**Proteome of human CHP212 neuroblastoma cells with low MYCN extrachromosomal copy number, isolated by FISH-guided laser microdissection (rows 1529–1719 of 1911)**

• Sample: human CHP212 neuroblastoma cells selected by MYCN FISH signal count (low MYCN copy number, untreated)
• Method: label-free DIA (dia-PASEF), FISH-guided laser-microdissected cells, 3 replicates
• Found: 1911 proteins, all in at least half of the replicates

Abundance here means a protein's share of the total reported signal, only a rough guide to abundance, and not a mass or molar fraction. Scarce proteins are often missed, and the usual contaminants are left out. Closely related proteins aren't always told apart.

1529. CIT Citron Rho-interacting kinase [O14578]  83 ppm
1530. MED24 Mediator of RNA polymerase II transcription subunit 24 [O75448]  83 ppm, found in 2 of 3
1531. PCCA Propionyl-CoA carboxylase alpha chain, mitochondrial [P05165]  82 ppm
1532. MAD1L1 Mitotic spindle assembly checkpoint protein MAD1 [Q9Y6D9]  82 ppm
1533. NBN Nibrin [O60934]  82 ppm
1534. SCAF4 SR-related and CTD-associated factor 4 [O95104]  82 ppm
1535. NUDC Nuclear migration protein nudC [Q9Y266]  82 ppm
1536. DLAT Dihydrolipoyllysine-residue acetyltransferase component of pyruvate dehydrogenase complex, mitochondrial [P10515]  82 ppm
1537. FSD1 Fibronectin type III and SPRY domain-containing protein 1 [Q9BTV5]  82 ppm
1538. DYNC1LI2 Cytoplasmic dynein 1 light intermediate chain 2 [O43237]  82 ppm
1539. CORO7 Coronin-7 [P57737]  82 ppm
1540. ARAP1 Arf-GAP with Rho-GAP domain, ANK repeat and PH domain-containing protein 1 [Q96P48]  82 ppm
1541. KDM3B Lysine-specific demethylase 3B [Q7LBC6]  82 ppm
1542. HNRNPAB Heterogeneous nuclear ribonucleoprotein A/B [Q99729]  82 ppm
1543. AKR1B1 Aldo-keto reductase family 1 member B1 [P15121]  82 ppm
1544. COLGALT1 Procollagen galactosyltransferase 1 [Q8NBJ5]  82 ppm, found in 2 of 3
1545. PRNP Major prion protein [P04156]  82 ppm, found in 2 of 3
1546. ANAPC1 Anaphase-promoting complex subunit 1 [Q9H1A4]  82 ppm
1547. ITGA4 Integrin alpha-4 [P13612]  81 ppm
1548. SEC23B Protein transport protein Sec23B [Q15437]  81 ppm
1549. TMEM33 Transmembrane protein 33 [P57088]  81 ppm
1550. NCOR1 Nuclear receptor corepressor 1 [O75376]  81 ppm
1551. XPR1 Solute carrier family 53 member 1 [Q9UBH6]  81 ppm
1552. MICAL3 [F-actin]-monooxygenase MICAL3 [Q7RTP6]  81 ppm
1553. CTBP1 C-terminal-binding protein 1 [Q13363]  81 ppm
1554. SNX1 Sorting nexin-1 [Q13596]  81 ppm
1555. CANT1 Soluble calcium-activated nucleotidase 1 [Q8WVQ1]  81 ppm
1556. L3MBTL3 Lethal(3)malignant brain tumor-like protein 3 [Q96JM7]  81 ppm
1557. CUX1 Homeobox protein cut-like 1 [P39880]  81 ppm
1558. MCMBP Mini-chromosome maintenance complex-binding protein [Q9BTE3]  81 ppm
1559. WAPL Wings apart-like protein homolog [Q7Z5K2]  81 ppm
1560. MTHFD2 Bifunctional methylenetetrahydrofolate dehydrogenase/cyclohydrolase, mitochondrial [P13995]  80 ppm
1561. KHSRP Far upstream element-binding protein 2 [Q92945]  80 ppm
1562. ERP44 Endoplasmic reticulum resident protein 44 [Q9BS26]  80 ppm
1563. EIF3L Eukaryotic translation initiation factor 3 subunit L [Q9Y262]  80 ppm
1564. ISYNA1 Inositol-3-phosphate synthase 1 [Q9NPH2]  80 ppm
1565. WASL Actin nucleation-promoting factor WASL [O00401]  80 ppm
1566. IRF2BPL Probable E3 ubiquitin-protein ligase IRF2BPL [Q9H1B7]  80 ppm
1567. TIMELESS Protein timeless homolog [Q9UNS1]  80 ppm
1568. ARL2 ADP-ribosylation factor-like protein 2 [P36404]  80 ppm
1569. PODXL Podocalyxin [O00592]  80 ppm, found in 2 of 3
1570. SERPINB1 Leukocyte elastase inhibitor [P30740]  79 ppm
1571. AGPS Alkyldihydroxyacetonephosphate synthase, peroxisomal [O00116]  79 ppm
1572. EP300 Histone acetyltransferase p300 [Q09472]  79 ppm
1573. FH Fumarate hydratase, mitochondrial [P07954]  79 ppm
1574. ZMYM2 Zinc finger MYM-type protein 2 [Q9UBW7]  78 ppm
1575. PCDH7 Protocadherin-7 [O60245]  78 ppm
1576. URB2 Unhealthy ribosome biogenesis protein 2 homolog [Q14146]  78 ppm
1577. LARP7 La-related protein 7 [Q4G0J3]  78 ppm
1578. PDE3A cGMP-inhibited 3',5'-cyclic phosphodiesterase 3A [Q14432]  77 ppm
1579. COPS2 COP9 signalosome complex subunit 2 [P61201]  77 ppm
1580. PRDX3 Thioredoxin-dependent peroxide reductase, mitochondrial [P30048]  77 ppm
1581. ERLIN1/ERLIN2 Erlin-1 [O75477]  77 ppm
1582. SAMD1 Sterile alpha motif domain-containing protein 1 [Q6SPF0]  77 ppm
1583. KMT2A Histone-lysine N-methyltransferase 2A [Q03164]  77 ppm
1584. PIP4K2A Phosphatidylinositol 5-phosphate 4-kinase type-2 alpha [P48426]  77 ppm
1585. TASOR2 Protein TASOR 2 [Q5VWN6]  77 ppm
1586. PPP6R3 Serine/threonine-protein phosphatase 6 regulatory subunit 3 [Q5H9R7]  77 ppm
1587. WDR6 tRNA (34-2'-O)-methyltransferase regulator WDR6 [Q9NNW5]  77 ppm
1588. RNF40 E3 ubiquitin-protein ligase BRE1B [O75150]  76 ppm
1589. YARS2 Tyrosine--tRNA ligase, mitochondrial [Q9Y2Z4]  76 ppm
1590. KIF23 Kinesin-like protein KIF23 [Q02241]  76 ppm
1591. SIGMAR1 Sigma non-opioid intracellular receptor 1 [Q99720]  76 ppm
1592. PLOD1 Procollagen-lysine,2-oxoglutarate 5-dioxygenase 1 [Q02809]  76 ppm
1593. TM9SF3 Transmembrane 9 superfamily member 3 [Q9HD45]  76 ppm
1594. RAB2A Ras-related protein Rab-2A [P61019]  76 ppm
1595. IMMT MICOS complex subunit MIC60 [Q16891]  75 ppm
1596. NOL8 Nucleolar protein 8 [Q76FK4]  75 ppm
1597. SBNO1 Protein strawberry notch homolog 1 [A3KN83]  75 ppm
1598. PAPSS1 Bifunctional 3'-phosphoadenosine 5'-phosphosulfate synthase 1 [O43252]  75 ppm
1599. PTGFRN Prostaglandin F2 receptor negative regulator [Q9P2B2]  75 ppm
1600. SLC25A24 Mitochondrial adenyl nucleotide antiporter SLC25A24 [Q6NUK1]  75 ppm
1601. DHX34 Probable ATP-dependent RNA helicase DHX34 [Q14147]  75 ppm
1602. PPFIA1 Liprin-alpha-1 [Q13136]  74 ppm
1603. SETMAR Histone-lysine N-methyltransferase SETMAR [Q53H47]  74 ppm
1604. SIRT1 NAD-dependent protein deacetylase sirtuin-1 [Q96EB6]  74 ppm
1605. ALDH3B1 Aldehyde dehydrogenase family 3 member B1 [P43353]  74 ppm, found in 2 of 3
1606. MRPL45 Large ribosomal subunit protein mL45 [Q9BRJ2]  74 ppm
1607. COL12A1 Collagen alpha-1(XII) chain [Q99715]  74 ppm
1608. VPS4A Vacuolar protein sorting-associated protein 4A [Q9UN37]  74 ppm
1609. RAB5C Ras-related protein Rab-5C [P51148]  74 ppm
1610. FRYL Protein furry homolog-like [O94915]  74 ppm
1611. SETD3 Actin-histidine N-methyltransferase [Q86TU7]  74 ppm
1612. PFKL ATP-dependent 6-phosphofructokinase, liver type [P17858]  73 ppm
1613. LSM14A Protein LSM14 homolog A [Q8ND56]  73 ppm
1614. MEMO1 Protein MEMO1 [Q9Y316]  73 ppm, found in 2 of 3
1615. ITGA11 Integrin alpha-11 [Q9UKX5]  73 ppm
1616. FAM98A Protein FAM98A [Q8NCA5]  73 ppm
1617. MED23 Mediator of RNA polymerase II transcription subunit 23 [Q9ULK4]  73 ppm
1618. SNRPA U1 small nuclear ribonucleoprotein A [P09012]  73 ppm
1619. LUC7L2 Putative RNA-binding protein Luc7-like 2 [Q9Y383]  73 ppm
1620. RBM19 Probable RNA-binding protein 19 [Q9Y4C8]  73 ppm
1621. CPNE8 Copine-8 [Q86YQ8]  73 ppm
1622. ARF4 ADP-ribosylation factor 4 [P18085]  73 ppm
1623. POLRMT DNA-directed RNA polymerase, mitochondrial [O00411]  72 ppm
1624. EIF4A2 Eukaryotic initiation factor 4A-II [Q14240]  72 ppm
1625. EPPK1 Epiplakin [P58107]  72 ppm
1626. FBXO22 F-box only protein 22 [Q8NEZ5]  72 ppm
1627. ANXA7 Annexin A7 [P20073]  72 ppm
1628. CDK9 Cyclin-dependent kinase 9 [P50750]  72 ppm
1629. PAK2 Serine/threonine-protein kinase PAK 2 [Q13177]  71 ppm
1630. PNPLA6 Patatin-like phospholipase domain-containing protein 6 [Q8IY17]  71 ppm
1631. NDUFA9 NADH dehydrogenase [ubiquinone] 1 alpha subcomplex subunit 9, mitochondrial [Q16795]  71 ppm
1632. OGFOD3 2-oxoglutarate and iron-dependent oxygenase domain-containing protein 3 [Q6PK18]  71 ppm
1633. UBE2V1 Ubiquitin-conjugating enzyme E2 variant 1 [Q13404]  71 ppm
1634. CTDP1 RNA polymerase II subunit A C-terminal domain phosphatase [Q9Y5B0]  71 ppm
1635. GNA11 Guanine nucleotide-binding protein subunit alpha-11 [P29992]  71 ppm
1636. PSMC1 26S proteasome regulatory subunit 4 [P62191]  71 ppm
1637. TMEM63A Mechanosensitive cation channel TMEM63A [O94886]  71 ppm
1638. AP3M1 AP-3 complex subunit mu-1 [Q9Y2T2]  71 ppm
1639. PDLIM7 PDZ and LIM domain protein 7 [Q9NR12]  70 ppm
1640. AP2B1 AP-2 complex subunit beta [P63010]  70 ppm
1641. GFM2 Ribosome-releasing factor 2, mitochondrial [Q969S9]  70 ppm
1642. MAN2C1 Alpha-mannosidase 2C1 [Q9NTJ4]  70 ppm
1643. THOC6 THO complex subunit 6 [Q86W42]  70 ppm
1644. KDM5C Lysine-specific demethylase 5C [P41229]  70 ppm
1645. CORO1A Coronin-1A [P31146]  70 ppm
1646. POLR1F DNA-directed RNA polymerase I subunit RPA43 [Q3B726]  70 ppm
1647. RAB21 Ras-related protein Rab-21 [Q9UL25]  70 ppm
1648. MAPK9 Mitogen-activated protein kinase 9 [P45984]  70 ppm
1649. KIF20A Kinesin-like protein KIF20A [O95235]  69 ppm
1650. TNKS1BP1 182 kDa tankyrase-1-binding protein [Q9C0C2]  69 ppm
1651. MIF Macrophage migration inhibitory factor [P14174]  69 ppm
1652. INTS6 Integrator complex subunit 6 [Q9UL03]  69 ppm
1653. PI4KA Phosphatidylinositol 4-kinase alpha [P42356]  68 ppm
1654. TM9SF4 Transmembrane 9 superfamily member 4 [Q92544]  68 ppm
1655. EXOC2 Exocyst complex component 2 [Q96KP1]  68 ppm
1656. TXNDC17 Thioredoxin domain-containing protein 17 [Q9BRA2]  68 ppm
1657. COG5 Conserved oligomeric Golgi complex subunit 5 [Q9UP83]  68 ppm, found in 2 of 3
1658. SERPINB8 Serpin B8 [P50452]  68 ppm
1659. ST13/ST13P4 Hsc70-interacting protein [P50502]  68 ppm
1660. YWHAZ 14-3-3 protein zeta/delta [P63104]  68 ppm
1661. FLOT1 Flotillin-1 [O75955]  67 ppm
1662. ATP6V1H V-type proton ATPase subunit H [Q9UI12]  67 ppm
1663. PSMD6 26S proteasome non-ATPase regulatory subunit 6 [Q15008]  67 ppm
1664. CEP131 Centrosomal protein of 131 kDa [Q9UPN4]  67 ppm
1665. AIP AH receptor-interacting protein [O00170]  67 ppm
1666. ARHGEF1 Rho guanine nucleotide exchange factor 1 [Q92888]  67 ppm
1667. YKT6 Synaptobrevin homolog YKT6 [O15498]  67 ppm, found in 2 of 3
1668. C1QBP Complement component 1 Q subcomponent-binding protein, mitochondrial [Q07021]  67 ppm
1669. NOTCH1 Neurogenic locus notch homolog protein 1 [P46531]  66 ppm
1670. USO1 General vesicular transport factor p115 [O60763]  66 ppm
1671. MDC1 Mediator of DNA damage checkpoint protein 1 [Q14676]  66 ppm
1672. EIF2AK2 Interferon-induced, double-stranded RNA-activated protein kinase [P19525]  66 ppm
1673. OSBPL3 Oxysterol-binding protein-related protein 3 [Q9H4L5]  66 ppm
1674. UGP2 UTP--glucose-1-phosphate uridylyltransferase [Q16851]  66 ppm
1675. UQCRC2 Cytochrome b-c1 complex subunit 2, mitochondrial [P22695]  66 ppm
1676. ABR Active breakpoint cluster region-related protein [Q12979]  66 ppm
1677. NADSYN1 Glutamine-dependent NAD(+) synthetase [Q6IA69]  66 ppm
1678. GGCX Vitamin K-dependent gamma-carboxylase [P38435]  66 ppm
1679. MRPL24 Large ribosomal subunit protein uL24m [Q96A35]  65 ppm
1680. PAPOLA Poly(A) polymerase alpha [P51003]  65 ppm
1681. EEF2K Eukaryotic elongation factor 2 kinase [O00418]  65 ppm
1682. RFC1 Replication factor C subunit 1 [P35251]  65 ppm
1683. FYCO1 FYVE and coiled-coil domain-containing protein 1 [Q9BQS8]  65 ppm
1684. WDR81 WD repeat-containing protein 81 [Q562E7]  64 ppm
1685. INTS11 Integrator complex subunit 11 [Q5TA45]  64 ppm
1686. PSMB7 Proteasome subunit beta type-7 [Q99436]  64 ppm
1687. PSMB3 Proteasome subunit beta type-3 [P49720]  64 ppm
1688. EMILIN1 EMILIN-1 [Q9Y6C2]  64 ppm
1689. TMED9 Transmembrane emp24 domain-containing protein 9 [Q9BVK6]  64 ppm
1690. SMAP1 Stromal membrane-associated protein 1 [Q8IYB5]  64 ppm, found in 2 of 3
1691. SYMPK Symplekin [Q92797]  63 ppm
1692. MYL6 Myosin light polypeptide 6 [P60660]  63 ppm
1693. POLE DNA polymerase epsilon catalytic subunit A [Q07864]  63 ppm
1694. STAT3 Signal transducer and activator of transcription 3 [P40763]  63 ppm
1695. ROCK2 Rho-associated protein kinase 2 [O75116]  63 ppm
1696. PDCD10 Programmed cell death protein 10 [Q9BUL8]  63 ppm, found in 2 of 3
1697. PLK1 Serine/threonine-protein kinase PLK1 [P53350]  63 ppm
1698. USP42 Ubiquitin carboxyl-terminal hydrolase 42 [Q9H9J4]  63 ppm
1699. RPS19 Small ribosomal subunit protein eS19 [P39019]  63 ppm
1700. NEDD1 Protein NEDD1 [Q8NHV4]  62 ppm
1701. RFC4 Replication factor C subunit 4 [P35249]  62 ppm
1702. PSMD8 26S proteasome non-ATPase regulatory subunit 8 [P48556]  62 ppm
1703. PSMD12 26S proteasome non-ATPase regulatory subunit 12 [O00232]  62 ppm
1704. SENP3 Sentrin-specific protease 3 [Q9H4L4]  62 ppm
1705. PGLS 6-phosphogluconolactonase [O95336]  61 ppm, found in 2 of 3
1706. SKP2 S-phase kinase-associated protein 2 [Q13309]  61 ppm
1707. HBS1L HBS1-like protein [Q9Y450]  61 ppm
1708. TOMM70 Mitochondrial import receptor subunit TOM70 [O94826]  61 ppm, found in 2 of 3
1709. HSDL2 Hydroxysteroid dehydrogenase-like protein 2 [Q6YN16]  61 ppm, found in 2 of 3
1710. TKFC Triokinase/FMN cyclase [Q3LXA3]  61 ppm
1711. OPA1 Dynamin-like GTPase OPA1, mitochondrial [O60313]  61 ppm
1712. SCAMP2 Secretory carrier-associated membrane protein 2 [O15127]  61 ppm
1713. ACBD3 Golgi resident protein GCP60 [Q9H3P7]  61 ppm
1714. NUP205 Nuclear pore complex protein Nup205 [Q92621]  61 ppm
1715. METAP2 Methionine aminopeptidase 2 [P50579]  61 ppm
1716. TMED10 Transmembrane emp24 domain-containing protein 10 [P49755]  61 ppm
1717. ARMCX3 Armadillo repeat-containing X-linked protein 3 [Q9UH62]  60 ppm
1718. RTF1 RNA polymerase-associated protein RTF1 homolog [Q92541]  60 ppm
1719. GLYR1 Cytokine-like nuclear factor N-PAC [Q49A26]  60 ppm